## Bos taurus ITIH5 Inter-alpha-trypsin inhibitor heavy chain H5

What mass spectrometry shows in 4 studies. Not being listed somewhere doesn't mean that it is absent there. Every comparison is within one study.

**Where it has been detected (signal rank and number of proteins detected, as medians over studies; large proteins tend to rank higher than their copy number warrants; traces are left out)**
- vitreous humor  #580 of 1200 (1 study)
- anterior pituitary  #1700 of 3800 (1 study)

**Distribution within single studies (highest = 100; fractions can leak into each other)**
- ovarian cortex decellularized extracellular matrix 100, endometrium decellularized extracellular matrix 98, oviduct decellularized extracellular matrix 58, ovarian medulla decellularized extracellular matrix 49

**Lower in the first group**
- small extracellular vesicles isolated by ultracentrifugation from foetal bovine serum; heat inactivation after EV depletion vs heat inactivation before EV depletion: 1.7× (n=3)

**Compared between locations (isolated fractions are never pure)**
- Bos taurus decellularized extracellular matrix; ovarian cortex vs ovarian medulla: 1.9× higher (n=10)